## Rattus norvegicus Apool, MICOS complex subunit

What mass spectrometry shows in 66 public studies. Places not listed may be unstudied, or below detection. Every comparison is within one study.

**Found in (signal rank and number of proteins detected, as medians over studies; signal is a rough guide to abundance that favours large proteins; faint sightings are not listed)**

  left ventricle: no. 370 of 5400 (1 study)
  right ventricle: no. 380 of 5300 (1 study)
  right atrium: no. 560 of 5700 (1 study)
  heart left ventricle: no. 420 of 3300 (4 studies, 300 to 510)
  left atrium: no. 610 of 5600 (1 study)
  kidney tubules: no. 640 of 5900 (1 study)
  heart: no. 440 of 2100 (9 studies, middle half 380 to 540)
  cardiomyocyte-neuron co-culture: no. 550 of 2500 (1 study)
  R28 cells: no. 740 of 4200 (1 study)
  cultured neuronal cells: no. 950 of 6300 (1 study)
  atrial cardiomyocytes: no. 820 of 4400 (1 study)
  glomerulus: no. 1000 of 6200 (1 study)
  Sertoli cells: no. 930 of 4400 (1 study)
  neurointermediate lobe of pituitary: no. 1200 of 7400 (2 studies, 950 to 1500)
  cardiomyocytes: no. 1100 of 4000 (3 studies, 1000 to 1200)
  INS-1E cells: no. 1500 of 6300 (2 studies, 1300 to 1700)
  ovary: no. 950 of 2400 (1 study)
  PC12 cells: no. 1200 of 3600 (1 study)
  kidney: no. 1400 of 5100 (3 studies, 1400 to 1600)
  INS-1 cells: no. 1500 of 5000 (1 study)
  submandibular gland: no. 1500 of 4700 (1 study)
  biotube graft: no. 950 of 1600 (1 study)
  liver: no. 1400 of 3500 (7 studies, 310 to 1700)
  primitive heart tube: no. 2100 of 7100 (1 study)
  bone marrow mesenchymal stromal cells: no. 2200 of 7300 (1 study)
  cerebellar white matter: no. 1800 of 4900 (1 study)
  primary hepatocytes: no. 1200 of 2200 (1 study)
  prostate: no. 1700 of 3900 (1 study)
  NR8383 cells: no. 2100 of 6000 (1 study)
  cardiac fibroblasts: no. 1600 of 2800 (1 study)
  cerebellum molecular layer: no. 2200 of 5100 (1 study)
  frontal cortex: no. 2400 of 5800 (2 studies, 2300 to 2500)
  lung: no. 2800 of 7600 (2 studies, 2700 to 3000)
  skeletal muscle: no. 1900 of 3400 (1 study)
  hippocampus: no. 2500 of 5200 (6 studies, 1200 to 2800)
  astrocytes: no. 2200 of 3700 (1 study)
  heart primordium: no. 3100 of 7200 (1 study)
  spinal cord: no. 3000 of 6700 (2 studies, 2900 to 3000)
  cerebral cortex: no. 2400 of 3900 (1 study)
  spermatocytes: no. 2800 of 4300 (1 study)
  medial amygdala: no. 2900 of 4500 (1 study)
  cortical neurons: no. 3000 of 4700 (1 study)
  testis: no. 3700 of 5600 (1 study)

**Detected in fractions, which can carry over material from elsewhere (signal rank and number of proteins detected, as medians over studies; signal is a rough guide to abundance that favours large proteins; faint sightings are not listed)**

  L6 myoblasts, membranes: no. 120 of 6200 (1 study)
  right ventricle, mitochondria: no. 120 of 2500 (1 study)
  heart, mitochondria: no. 210 of 790 (1 study)
  INS-1E cells, membranes: no. 880 of 9300 (1 study)
  INS-1E cells, nucleus: no. 1800 of 9300 (1 study)
  frontal cortex, synaptosomes: no. 1700 of 6700 (1 study)

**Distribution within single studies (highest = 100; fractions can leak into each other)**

  right ventricle 100, left ventricle 99, left atrium 43, right atrium 42
  kidney 100, skeletal muscle 63, lung 35, testis 25
  fractions of INS-1E cells: membranes 100, nucleus 48, whole 46

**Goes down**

  neonatal rat ventricular myocytes in culture | Tbx18 transduction vs GFP transduction | 1.3-fold (n=5)

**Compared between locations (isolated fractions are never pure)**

  Rattus norvegicus | cardiac fibroblasts vs cardiomyocytes | 1.8-fold lower (n=3)
  Rattus norvegicus INS-1E cells | membrane fraction vs total lysate | 1.7-fold higher (n=3)
  Rattus norvegicus | tubules vs glomeruli, after ex vivo perifusion | 2.8-fold higher (n=3)
  heart tissue of rats | left atrium vs left ventricle | 2.3-fold lower (n=3)
  Rattus norvegicus | lung vs kidney | 3-fold lower (n=4)
  heart tissue of rats | right atrium vs right ventricle | 2.2-fold lower (n=3)
  Rattus norvegicus | testis vs kidney | 3.8-fold lower (n=4)